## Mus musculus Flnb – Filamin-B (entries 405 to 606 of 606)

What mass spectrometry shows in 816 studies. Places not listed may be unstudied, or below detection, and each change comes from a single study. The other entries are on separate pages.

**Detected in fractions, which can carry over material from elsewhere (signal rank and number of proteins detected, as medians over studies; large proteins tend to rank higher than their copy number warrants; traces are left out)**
- embryonic stem cells, acid-extracted histones [#260 of 1200 (1 study)]
- mesothelial cells, cytosol [#520 of 4200 (1 study)]
- Engelbreth-Holm-Swarm sarcoma, extracellular matrix [#330 of 1600 (1 study)]
- cultured cancer cell lines, extracellular vesicles [#300 of 1400 (1 study)]
- kidney, integral membranes [#340 of 1700 (1 study)]
- tail tendon, soluble fraction [#420 of 2600 (1 study)]
- MC3T3-E1 cells, matrix vesicles [#350 of 1600 (1 study)]
- spinal cord, insoluble fraction [#550 of 3800 (1 study)]
- lung, integral membranes [#420 of 2200 (1 study)]
- intestine, integral membranes [#420 of 1900 (1 study)]
- embryonic stem cells, mitotic chromosomes [#550 of 3100 (1 study)]
- skeletal muscle, insoluble fraction [#420 of 1800 (1 study)]
- cerebral cortex, synaptoneurosomes [#960 of 8600 (1 study)]
- brain, extracellular vesicles [#630 of 3700 (1 study)]
- frontal cortex, synaptosomes [#590 of 3000 (1 study)]
- heart, mitochondria [#500 of 2000 (1 study)]
- embryonic stem cells, chromatin [#710 of 3900 (4 studies, 200 to 1300)]
- mesothelial cells, membranes [#900 of 6000 (1 study)]
- bone marrow neutrophils, neutrophil extracellular traps (Mus musculus with SFTS virus) [#810 of 4200 (1 study)]
- stem cells, chromatin [#820 of 4300 (1 study)]
- cancer-associated fibroblasts, culture medium [#750 of 3400 (1 study)]
- bone marrow, membranes [#1300 of 8500 (1 study)]
- RAW264.7 cells, phagosomes [#730 of 2800 (1 study)]
- T-cell blasts, T-cell immunological synaptosomes [#910 of 3300 (1 study)]
- lung, extracellular vesicles [#960 of 3600 (1 study)]
- pluripotent stem cells, chromatin [#1500 of 5600 (1 study)]

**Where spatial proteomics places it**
- actin cytoskeleton [kidney, liver, tibialis anterior muscle]
- actin-binding proteins [cortical neurons, primary neurons]

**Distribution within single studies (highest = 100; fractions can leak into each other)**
- blastocyst 100, 4-cell embryo 50, germinal vesicle oocytes 48, morula 47, down to metaphase II oocytes 44
- heart 100, lung 46, skeletal muscle 37, liver 18, down to cerebellum 8
- kidney 100, liver 60, brain 21
- intestinal villus 100, intestinal crypt (Paneth cell-enriched) 37, intestinal smooth muscle 29
- thymus 100, kidney 80, lung 76, spleen 41
- tendon 100, muscle-tendon junction 39, skeletal muscle 32
- cultured microglia 100, BV-2 cells 50, microglia 3
- kidney 100, liver 69, brain 25
- large intestine 100, kidney 78, small intestine 67, stomach 55, down to brain 9
- sciatic nerve 100, paw skin 48, dorsal root ganglion 47, dorsal spinal cord 9
- fractions of neural stem cells: cytosol 100, whole 54, nucleus 24
- fractions of 4T1 cells: motile vesicles 100, blebbisomes 68, large extracellular vesicles 18, 2800 g pellet 17, down to small extracellular vesicles 10

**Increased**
- conditioned medium of lethally irradiated mouse 3T3-J2 fibroblast feeder cells | low-quality vs standard-quality feeder layer, medium at 16 h | 1.5x (n=3)
- aorta segments of adult male Ldlr-/- mice | angiotensin II infusion vs saline | 1.7x (n=48)
- aorta of Ldlr-deficient mice | high-fat diet vs regular chow diet, 6 months | 1.8x (n=4)
- whole aorta of Srf-floxed mice treated with tamoxifen | smooth muscle Srf knockout vs Cre-negative control | 2.9x (n=6)
- whole aorta of Srf-floxed mice treated with tamoxifen | smooth muscle Srf knockout vs Cre-negative control, both infused with angiotensin II | 1.9x (n=6)
- blastocysts from C57BL/6J female x PWK/PhJ male mice, cultured in vitro from 8-cell embryos vs full-grown oocytes of C57BL/6J female mice | blastocyst vs full-grown oocyte | 1.7x (n=2)
- bone marrow-derived macrophages of C57BL/6 mice differentiated in culture with CSF1 | LPS vs untreated | 1.8x (n=3)
- conditioned medium (secretome) of cultured wild-type mouse bone marrow-derived macrophages | M1 polarisation vs M0, wild-type macrophages | 3.5x (n=4)
- interscapular brown adipose tissue of mice | high-fat diet vs normal chow diet | 1.4x (n=4)
- C2C12 mouse myotubes | sorafenib vs DMSO | 1.9x (n=3)
- EpCAM+ colonic epithelial cells sorted from distal colon of C57BL/6 mice | C. rodentium-attached vs non-attached cells, wild-type infection at 6 dpi | 1.4x (n=3)
- corpus callosum of mice | lysolecithin lesion at 7 dpi vs no injection | 1.8x (n=4)
- corpus callosum of mice | lysolecithin lesion at 14 dpi vs no injection | 1.7x (n=5)
- duodenum of adult MCPT5Cre x ST2f/f mast cell ST2 conditional knockout mice | Hpb infection (day 14) vs naive, in mast cell ST2 cKO mice | 2x (n=4)
- mouse E14Tg2a embryonic stem cells | serum/LIF steady state vs 2iL ground state | 2.5x (n=3)
- mouse E14Tg2a embryonic stem cells | 2iL to serum/LIF for 1 day vs 2iL | 1.7x (n=3)
- mouse E14Tg2a embryonic stem cells | 2iL to serum/LIF for 7 days vs 2iL | 2x (n=3)
- epididymal visceral white adipose tissue of mice | 8 weeks high-fat diet vs 8 weeks regular chow | 1.7x (n=5)
- mouse EPP2 pancreatic cancer cells with doxycycline-induced Cas9 | Ctu1 knockout vs control, both with 50 nM rapamycin | 1.5x (n=5)
- mouse EPP2 pancreatic cancer cells with doxycycline-induced Cas9 | Elp3 knockout vs control, both with 50 nM rapamycin | 1.5x (n=5)
- faeces of mice | high-fat diet vs control diet | 2.3x (n=9)
- mouse Hepa1-6 hepatoma cells | 6-AN/Cys@ZIF-8 (24 h) vs untreated | 1.6x (n=4)
- Hoxb8-immortalized myeloid progenitors from C57BL/6 mice differentiated into macrophages in culture | CCDC134 knockout vs control sgRen | 1.5x (n=4)
- hypothalamus of male diet-induced obese C57BL/6J mice | GLP-1RA vs vehicle | 1.5x (n=5)
- paraffin-embedded ileum of female C57BL/6 mice | 7 weeks vs 5 weeks after Schistosoma mansoni infection | 3.1x (n=3)
- immortalized adult-derived mouse microglial (IMG) cells | LPS (24 h) vs untreated, in wild type cells | 1.8x (n=3)
- immortalized bone-marrow-derived macrophages from mice | Pam3CSK4 (100 ng/mL, 6 h) vs untreated | 1.7x (n=3)
- immortalized bone-marrow-derived macrophages from mice | extracellular Kdo2-lipid A (1 ng/mL, 24 h) vs untreated | 2.3x (n=3)
- immortalized bone-marrow-derived macrophages from mice | transfected Kdo2-lipid A (1 ng/mL, 24 h) vs untreated | 1.6x (n=3)
- immortalized bone-marrow-derived macrophages from mice | Pam3CSK4 priming then transfected Kdo2-lipid A vs untreated | 2.3x (n=3)
- immortalized bone-marrow-derived macrophages from mice | Pam3CSK4 priming then transfected lipid IVa vs untreated | 1.7x (n=3)
- kidney of adult mice | unilateral ureteral obstruction vs sham operation | 1.6x (n=5)
- left ventricle of adult mice | high-fat diet, L-NAME and chronic hypoxia vs standard chow diet | 1.6x (n=5)
- livers of 5-week-old HyD-LIR flox/flox mice | hepatocyte-specific HyD-LIR-Venus expression (Alb-Cre) vs HyD-LIR flox/flox control without Cre | 1.9x
- liver of LAP-tTA/tetO-MYC mice | MYC-driven hepatocellular carcinoma (MYC on) vs normal liver (MYC off) | 2.7x (n=9)
- liver of adult C57BL/6 mice | NRF1 knockout vs control | 2.2x (n=12)
- livers of adult female mice after 24 h fasting | hepatocyte Tsc1 knockout with RagA GTP vs wild type | 1.3x (n=4)
- cytoplasmic fraction of livers from 3-month-old C57BL/6 mice | hepatocyte-specific Atg7 knockout vs control | 1.7x
- macrophages differentiated in culture from mouse Hoxb8 progenitors with M-CSF | LPS (100 ng/ml, 24 h) vs untrained | 2.2x (n=4)
- macrophages differentiated in culture from mouse Hoxb8 progenitors with M-CSF | poly(I:C) (10 µg/ml, 24 h) vs untrained | 2x (n=4)
- mouse NIH/3T3 fibroblasts | cycloheximide vs control | 1.7x (n=4)
- oocytes isolated from mouse ovaries | postnatal day 5 vs day 2 | 14x (n=6)
- mouse RAW264.7 macrophage cell line | IFN-γ and LPS (24 h) vs untreated | 2.3x (n=3, technical repeats)
- right ventricle of mice | Pkp2 conditional knockout vs control | 1.4x (n=5)
- right ventricle of adult mice | high-fat diet, L-NAME and chronic hypoxia vs standard chow diet | 1.9x (n=4)
- right ventricle of adult mice | chronic hypoxia vs standard chow diet (normoxia) | 1.8x (n=4)
- right ventricle of adult mice | chronic hypoxia added to high-fat diet and L-NAME vs high-fat diet and L-NAME alone | 1.8x (n=5)
- sorted male germ cells from mouse testis | round spermatids vs late diplotene spermatocytes | 6.6x (n=3)
- superior mesenteric artery of 14-week-old mice | smooth muscle-specific LRP1 knockout vs wild type | 3.2x (n=4)
- triceps muscle of mice | exercise training vs sedentary | 2.1x (n=5)

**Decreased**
- secreted proteins in concentrated culture supernatant of mouse 9091 pancreatic cancer cells | trametinib plus nintedanib (3 days) vs untreated | 1.9x (n=3)
- secreted proteins in concentrated culture supernatant of mouse 9091 pancreatic cancer cells | trametinib plus nintedanib (7 days) vs untreated | 2x (n=3)
- primary B cells from mouse lymph nodes | activated vs naive | 1.6x (n=3)
- mouse Ba/F3 cells expressing FLT3-ITD with the insertion in the juxtamembrane domain | quizartinib (24 h) vs untreated | 1.5x (n=4)
- conditioned serum-free medium of differentiated C2C12 myotubes | insulin (10 nM, 6 h) vs untreated | 1.5x (n=5)
- mouse CD8 T cells activated and expanded in culture for 8 days | Dot1l knockout vs wild type | 1.8x (n=4)
- mouse CD8 T cells activated and expanded in culture for 8 days | SGC-0946 vs DMSO | 1.6x (n=4)
- astrocytes cultured from postnatal cerebral cortex of C57BL/6J mice | EGF + bFGF vs bFGF alone (10-day culture) | 1.6x (n=4)
- mouse embryonic fibroblasts and early iPSC colonies during reprogramming with Yamanaka factors | day 3 vs day 0 of reprogramming, wild-type | 2.1x (n=3)
- mouse embryonic fibroblasts and early iPSC colonies during reprogramming with Yamanaka factors | day 3 vs day 0 of reprogramming, CYLD-deficient | 2x (n=3)
- conditioned Opti-MEM medium (secretome) of doxycycline-induced Cas9 mouse embryonic fibroblasts | Dmxl1 and Dmxl2 double knockout vs control sgRNA | 1.9x (n=5)
- mouse embryonic stem cell-derived gastruloids | 48 h vs 0 h | 2.6x (n=3)
- mouse embryonic stem cell-derived gastruloids | 72 h vs 0 h | 3.5x (n=3)
- mouse embryonic stem cell-derived gastruloids | 96 h vs 0 h | 3.5x (n=3)
- mouse embryonic stem cell-derived gastruloids | 120 h vs 0 h | 2.9x (n=3)
- neutrophils differentiated from mouse Hoxb8 cells for 4 days vs mouse Hoxb8 cell-derived progenitors, before differentiation | day 4 neutrophils vs day 0 progenitors, control cells | 4x (n=3)
- immortalized bone-marrow-derived macrophages from mice | extracellular lipid IVa vs extracellular Kdo2-lipid A (1 ng/mL, 24 h) | 2x (n=3)
- intestinal epithelial cells isolated from the colon of mice | wild-type Citrobacter rodentium infection vs uninfected | 1.4x (n=2)
- cytoplasmic fraction of livers from 3-month-old C57BL/6 mice | p62 T352A knock-in vs p62 wild type, both with hepatocyte Atg7 knockout | 1.5x
- neocortex lysate of CD-1 mice | P0 vs E17 | 4.2x (n=3)
- neural stem cells differentiated in culture from mouse E14 embryonic stem cells | Mettl9 knockout vs wild type | 1.5x (n=3)
- FACS-sorted preCFU-E progenitors (Lin- Sca-1- c-kit+ CD41- FcgRII/III- CD150+ CD105+) from mouse bone marrow | Ptbp1 knockout vs wild type | 9x (n=3)
- FACS-sorted preMegE progenitors (Lin- Sca-1- c-kit+ CD41- FcgRII/III- CD150+ CD105-) from mouse bone marrow | Ptbp1 knockout vs wild type | 5.6x (n=3)
- serum-free conditioned medium of mouse RAW264.7 macrophage cells | DMXAA (4 h) vs DMSO | 1.6x (n=3)
- laser-microdissected type I fibers of soleus and tibialis anterior muscle from mice | homozygous R349P desmin knock-in vs wild type, type I fibers | quantified only in WT type I (n=3)
- sorted male germ cells from mouse testis | early diplotene vs late pachytene spermatocytes | 2.3x (n=3)
- testes of adult mice | Mov10l1 conditional knockout vs littermate control | 3.2x (n=5)

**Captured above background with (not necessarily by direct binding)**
- streptavidin pull-downs of biotinylated proteins from BV-2 mouse microglia expressing TurboID alone vs streptavidin pull-downs of biotinylated proteins from untransduced BV-2 mouse microglia | TurboID-expressing cells vs untransduced cells, both with biotin and PBS | quantified only in TurboID PBS (n=3)
- pull-downs with recombinant human FLNc domains from lysates of differentiated mouse C2 myotubes | FLNc d18-21 pull-down vs FLNc d1-3 pull-down | 5x (n=5)
- anti-HDAC6 pull-downs from mouse fibroblast cells | HDAC6 pull-down in wild-type vs HDAC6 knockout cells, both treated with cytochalasin D | 9.9x (n=3)
- anti-HDAC6 pull-downs from mouse fibroblast cells | HDAC6 pull-down in wild-type vs HDAC6 knockout cells, both treated with MG132 | 27x (n=3)
- anti-GFP pull-downs from mouse fibroblasts expressing EGFP-tagged bait | EGFP-Fis1 pull-down vs EGFP-OMP25 pull-down | 3.3x (n=3)
- phagosome lumen proximity-labeling pull-downs from immortalized mouse bone marrow-derived macrophages | HRP-coated E. coli phagosome labeling vs unlabeled E. coli control | 4x (n=3)
- streptavidin pull-downs of biotinylated proteins from mouse im-PSC-C2 pancreatic fibroblasts | BirA*-palladin proximity labelling vs BirA* control | 2.9x (n=3)
- streptavidin pull-downs of biotinylated proteins from mouse im-PSC-C2 pancreatic fibroblasts | BirA*-ponsin proximity labelling vs BirA* alone | 4.1x (n=3)
- streptavidin pull-downs of biotinylated proteins from mouse im-PSC-C2 pancreatic fibroblasts | BirA*-zyxin proximity labelling vs BirA* control | 2.2x (n=3)
- pull-downs from nucleoplasmic fractions of livers of wild-type mice vs pull-downs from pooled nucleoplasmic and nucleolar fractions of livers of wild-type mice | BMAL1 pull-down vs IgG, nucleoplasmic fraction at ZT8 | 2.3x (n=4)
- pull-downs from nucleolar fractions of livers of wild-type mice vs pull-downs from pooled nucleoplasmic and nucleolar fractions of livers of wild-type mice | BMAL1 pull-down vs IgG, nucleolar fraction at ZT8 | 2.2x (n=4)
- pull-downs from nucleoplasmic fractions of livers of wild-type mice vs pull-downs from pooled nucleoplasmic and nucleolar fractions of livers of wild-type mice | BMAL1 pull-down vs IgG, nucleoplasmic fraction at ZT20 | 3.7x (n=4)
- pull-downs from nucleolar fractions of livers of wild-type mice vs pull-downs from pooled nucleoplasmic and nucleolar fractions of livers of wild-type mice | BMAL1 pull-down vs IgG, nucleolar fraction at ZT20 | 5.3x (n=4)
- anti-FLAG pull-downs from cultured mouse primary neurons | FLAG-Egr1-uORF pull-down vs NIF control pull-down, without cLTP | 2x (n=3)

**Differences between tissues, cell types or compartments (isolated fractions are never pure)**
- extracellular vesicles from mouse 4T1 breast cancer cells | MoVes vs small EVs | 11x higher (n=3)
- extracellular vesicles from mouse 4T1 breast cancer cells | MoVes vs large EVs | 4.9x higher (n=3)
- Mus musculus | isolated brain endothelial cells vs full brain tissue | 54x higher (n=4)
- Mus musculus | GFP-positive interneurons vs GFP-negative cells, both from sham mice | 4.4x lower (n=6)
- Mus musculus | GFP-positive interneurons vs GFP-negative cells, both sham | 5x lower (n=6)
- Mus musculus | dorsal spinal cord vs dorsal root ganglia | 5.2x lower (n=6)
- FACS-sorted cells from mouse embryonic stem cell-derived gastruloids | RFP-positive vs reporter-negative cells | 3.6x higher (n=3)
- laser-capture microdissected regions of mouse small intestine | crypt region (Paneth cell-enriched) vs villi | 2.7x lower (n=3)
- Mus musculus | kidney vs brain | 4.8x higher (n=2)
- Mus musculus | kidney vs brain | 3.9x higher (n=2)
- Mus musculus nuclear extract | kidney vs liver, ZT7 | 2.2x higher (n=3)
- Mus musculus | Lgr5-high cells vs Lgr5-low cells | 1.8x lower (n=12)
- Mus musculus | liver vs brain | 2.9x higher (n=2)
- Mus musculus liver | pericentric heterochromatin vs whole nuclei, liver | quantified only in liver nuclei (n=3)
- Mus musculus | liver vs brain | 2.7x higher (n=2)
- Mus musculus membranes | lung vs liver | 5.1x higher (n=3)
- mouse neural stem cells | nucleus vs whole cell input | 2.2x lower (n=4)
- mouse neural stem cells | nucleus vs cytosol | 4.2x lower (n=4)
- Mus musculus | sorted mast cells vs total peritoneal exudate cells | 3.4x lower (n=6)
- Mus musculus | pDC vs cDC1 | 4.1x higher (n=4)
- Mus musculus | pDC vs cDC2 | 2.9x higher (n=4)
- Mus musculus | podocytes vs endothelial cells | 5.4x lower (n=5)
- Mus musculus | preCFU-E vs preMegE, both wild type | 4.1x lower (n=3)
- Mus musculus T-cell blasts | TIS vs parental cell lysate | 2.8x higher (n=3)
- Mus musculus T-cell blasts | exosomes vs parental cell lysate | 3.1x lower (n=3)
- Mus musculus T-cell blasts | exosomes vs parental cell lysate | 2.4x higher (n=3)
- soleus muscle of mice, dissected into parts | tendon vs central muscle | 3.1x higher (n=4)
- soleus muscle of mice, dissected into parts | tendon vs muscle-tendon junction | 2.4x higher (n=4)
- Mus musculus | thymus vs spleen | 2.1x higher (n=3)

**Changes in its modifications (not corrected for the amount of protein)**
- S1415 phosphorylation (Q80X90): quiescent primary lung fibroblasts from mice, grown to confluence in culture | 450 mOsm/l medium vs 350 mOsm/l control, both at 37 °C | 1.6x lower (n=2)
- S1415 phosphorylation (Q80X90): quiescent primary lung fibroblasts from mice, grown to confluence in culture | 32 °C vs 37 °C, both in 350 mOsm/l medium | 1.7x lower (n=2)
- S1505 phosphorylation (Q80X90): mouse 3T3-L1 adipocytes differentiated in culture | dexamethasone vs untreated, both insulin-stimulated | 4.1x lower (n=4)
- S1505 phosphorylation (Q80X90): mouse 3T3-L1 adipocytes differentiated in culture | TNF vs untreated, both insulin-stimulated | 1.5x higher (n=4)
- S1505 phosphorylation (Q80X90): mouse 3T3-L1 adipocytes differentiated in culture | dexamethasone vs untreated, both unstimulated | 3.2x lower (n=4)
- S1505 phosphorylation (Q80X90): ULK1/ULK2 double knockout mouse embryonic fibroblasts | HBSS starvation (1 h) vs fed DMEM, in ULK1-re-expressing cells | 1.5x higher (n=5)
- S1505 phosphorylation (Q80X90): immortalised PER2::LUC mouse embryonic fibroblasts | 9 µM SP600125 (24 h) vs vehicle | 1.6x higher (n=4)
- S1505 phosphorylation (Q80X90): quiescent primary lung fibroblasts from mice, grown to confluence in culture | 450 mOsm/l medium vs 350 mOsm/l control, both at 37 °C | 2.3x lower (n=2)
- S1505 phosphorylation (Q80X90): mouse NMuMG mammary epithelial cells stably expressing the indicated construct | Fgfr2 lacking exon 18 fused to Bicc1 vs full-length Fgfr2 fused to Bicc1 | 1.6x lower (n=3)
- S2098 phosphorylation (Q80X90): liver of mice | long-acting glucagon analogue vs vehicle, chow diet | 5.7x higher (n=4)
- S2098 phosphorylation (Q80X90): mouse NIH3T3 cell clones stably expressing human Erk1 | day 3 vs day 1 after plating, wild-type Erk1 | 2.9x lower (n=3)
- S2098 phosphorylation (Q80X90): mouse NIH3T3 cell clones stably expressing human Erk1 | day 3 vs day 1 after plating, Erk1 R84H | 1.9x lower (n=3)
- S2098 phosphorylation (Q80X90): isolated pancreatic islets of mice | norepinephrine (30 min) vs untreated | 1.7x lower (n=3)
- S2369 phosphorylation (Q80X90): ULK1/ULK2 double knockout mouse embryonic fibroblasts | HBSS starvation (1 h) vs fed DMEM, in ULK1-re-expressing cells | 1.9x lower (n=5)
- S2465 phosphorylation (Q80X90): ULK1/ULK2 double knockout mouse embryonic fibroblasts | HBSS starvation (1 h) vs fed DMEM, in ULK1-re-expressing cells | 1.7x higher (n=5)
- S2478 phosphorylation (Q80X90): mouse 3T3-L1 adipocytes differentiated in culture | chronic insulin vs untreated, both insulin-stimulated | 1.8x higher (n=4)
- S2478 phosphorylation (Q80X90): mouse 3T3-L1 adipocytes differentiated in culture | TNF vs untreated, both insulin-stimulated | 1.6x higher (n=4)
- S2478 phosphorylation (Q80X90): quiescent primary lung fibroblasts from mice, grown to confluence in culture | 32 °C vs 37 °C, both in 350 mOsm/l medium | 1.6x lower (n=2)
- S2478 phosphorylation (Q80X90): mouse mammary tumour cells with a conditional p38a (Mapk14) allele, SILAC-labelled cultures, phosphopeptide-enriched | p38a deletion (4-hydroxytamoxifen) vs ethanol vehicle | 1.9x higher (n=7)
- S658 phosphorylation (Q80X90): ULK1/ULK2 double knockout mouse embryonic fibroblasts | human ULK1 re-expression vs vector control, both starved in HBSS | 4.6x higher (n=5)
- S789 phosphorylation (Q80X90): quiescent primary lung fibroblasts from mice, grown to confluence in culture | 450 mOsm/l medium vs 350 mOsm/l control, both at 37 °C | 1.7x lower (n=2)
- S789 phosphorylation (Q80X90): quiescent primary lung fibroblasts from mice, grown to confluence in culture | 32 °C vs 37 °C, both in 350 mOsm/l medium | 1.4x lower (n=2)
- S833 phosphorylation (Q80X90): quiescent primary lung fibroblasts from mice, grown to confluence in culture | 450 mOsm/l medium vs 350 mOsm/l control, both at 37 °C | 1.6x lower (n=2)
- S833 phosphorylation (Q80X90): quiescent primary lung fibroblasts from mice, grown to confluence in culture | 32 °C vs 37 °C, both in 350 mOsm/l medium | 1.5x lower (n=2)
- S983 phosphorylation (Q80X90): mouse embryonic stem cells grown in SILAC medium | etoposide (0.5 µM, 4 h) vs untreated | 2.8x lower (n=2)
- S983 phosphorylation (Q80X90): quiescent primary lung fibroblasts from mice, grown to confluence in culture | 450 mOsm/l medium vs 350 mOsm/l control, both at 37 °C | 2.6x lower (n=2)
- S983 phosphorylation (Q80X90): quiescent primary lung fibroblasts from mice, grown to confluence in culture | 32 °C vs 37 °C, both in 350 mOsm/l medium | 3x lower (n=2)
- S983 phosphorylation (Q80X90): mouse NIH3T3 cell clones stably expressing human Erk1 | day 3 vs day 1 after plating, wild-type Erk1 | 3.5x lower (n=3)
- S983 phosphorylation (Q80X90): mouse NIH3T3 cell clones stably expressing human Erk1 | day 3 vs day 1 after plating, Erk1 R84H | 2.8x lower (n=3)
- S983 phosphorylation (Q80X90): mouse NIH3T3 cell clones stably expressing human Erk1 | day 3 vs day 1 after plating, Erk1 R84S | 2.1x lower (n=3)
- S983 phosphorylation (Q80X90): mouse NMuMG mammary epithelial cells stably expressing the indicated construct | Fgfr2 lacking exon 18 overexpression vs GFP | quantified only in Fgfr2-dE18 (n=4)
- S983 phosphorylation (Q80X90): mouse NMuMG mammary epithelial cells stably expressing the indicated construct | Fgfr2 lacking exon 18 vs full-length Fgfr2 | quantified only in Fgfr2-dE18 (n=4)
- T21 phosphorylation (Q80X90): quiescent primary lung fibroblasts from mice, grown to confluence in culture | 32 °C vs 37 °C, both in 350 mOsm/l medium | 1.7x lower (n=2)
- T306 phosphorylation (Q80X90): ULK1/ULK2 double knockout mouse embryonic fibroblasts | HBSS starvation (1 h) vs fed DMEM, in ULK1-re-expressing cells | 1.7x higher (n=5)
- T519 phosphorylation (Q80X90): quiescent primary lung fibroblasts from mice, grown to confluence in culture | 450 mOsm/l medium vs 350 mOsm/l control, both at 37 °C | 1.6x lower (n=2)
- Y1684 phosphotyrosine (Q80X90): mouse NMuMG mammary epithelial cells stably expressing the indicated construct | Fgfr2 lacking exon 18 vs full-length Fgfr2 | 4.9x lower (n=3)
- Y1687 phosphorylation (Q80X90): ULK1/ULK2 double knockout mouse embryonic fibroblasts | HBSS starvation (1 h) vs fed DMEM, in ULK1-re-expressing cells | 1.7x higher (n=5)
- Y1687 phosphotyrosine (Q80X90): mouse NMuMG mammary epithelial cells stably expressing the indicated construct | Fgfr2 lacking exon 18 vs full-length Fgfr2 | 6.1x lower (n=3)
- Y2008 phosphotyrosine (Q80X90): mouse NMuMG mammary epithelial cells stably expressing the indicated construct | Fgfr2 lacking exon 18 vs full-length Fgfr2 | 2.1x lower (n=3)
- Y2581 phosphotyrosine (Q80X90): mouse NMuMG mammary epithelial cells stably expressing the indicated construct | Fgfr2 lacking exon 18 vs full-length Fgfr2 | quantified only in Fgfr2-FL (n=3)
- Y511 phosphotyrosine (Q80X90): mouse NMuMG mammary epithelial cells stably expressing the indicated construct | Fgfr2 lacking exon 18 vs full-length Fgfr2 | quantified only in Fgfr2-FL (n=3)
- Y704 phosphotyrosine (Q80X90): mouse NMuMG mammary epithelial cells stably expressing the indicated construct | Fgfr2 lacking exon 18 vs full-length Fgfr2 | 2.5x lower (n=3)